Title: Brain metabolites in NSG mice 6 h after intraperitoneal Fasnall versus untreated controls

Female NSG mice received 10 mg/kg Fasnall intraperitoneally, and whole brains were collected 6 h later for targeted LC-MS of polar metabolites. Fasnall was described as a fatty acid synthase inhibitor, but the study shows that it inhibits mitochondrial Complex I. The authors also report that it does not cause the neurological side effects seen with other Complex I inhibitors, and that it is cleared quickly from the body.

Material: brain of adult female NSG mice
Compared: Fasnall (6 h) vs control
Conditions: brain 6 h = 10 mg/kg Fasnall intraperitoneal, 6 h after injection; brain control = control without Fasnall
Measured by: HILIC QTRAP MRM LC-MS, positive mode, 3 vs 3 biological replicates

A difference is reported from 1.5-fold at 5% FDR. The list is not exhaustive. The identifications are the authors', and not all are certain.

Of 116 compounds compared, 1 was higher and none lower in “brain 6 h” than in “brain control”.

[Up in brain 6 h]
Pantothenic acid: 2x, 3/3 agree.

Pantothenic acid (vitamin B5), the precursor of coenzyme A, is the one metabolite flagged as higher here, by about 2-fold. Its rise in brain is already present 15 min after injection and holds through 6 h, and heart shows a similar rise while liver does not.